**Fanconi anemia group C protein (FANCC) in Homo sapiens**

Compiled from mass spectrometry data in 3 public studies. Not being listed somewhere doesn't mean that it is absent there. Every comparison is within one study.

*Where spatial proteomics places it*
- nucleus [NCI-H2009 cells]

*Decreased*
- gefitinib (48 h) vs untreated, both with control siRNA, in human A431 epidermoid carcinoma cells: 1.5-fold (n=3)
- auxin-induced UPF1 depletion (24 h) vs DMSO, in human HCT116 cells with auxin-inducible degron-tagged UPF1: 1.7-fold (n=4)